Homo sapiens SPATA22, Spermatogenesis-associated protein 22

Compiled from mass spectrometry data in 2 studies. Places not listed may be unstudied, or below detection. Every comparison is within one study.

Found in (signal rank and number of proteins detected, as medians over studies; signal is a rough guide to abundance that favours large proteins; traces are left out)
SCC61 cells; #2200 of 3300 (1 study)
SK-N-BE(2) cells; #3600 of 7600 (1 study)
Jurkat cells; #3900 of 7500 (1 study)